Vacuolar proton pump subunit B (ATP6V1B2) in Cavia porcellus

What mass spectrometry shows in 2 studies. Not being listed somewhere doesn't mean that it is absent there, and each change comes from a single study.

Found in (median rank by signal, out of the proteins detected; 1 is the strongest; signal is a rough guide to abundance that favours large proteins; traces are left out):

- retina | rank 220 of 6600 (1 study)
- choroid | rank 510 of 6700 (1 study)
- sclera | rank 1000 of 6100 (1 study)
- cochlea | rank 730 of 1300 (1 study)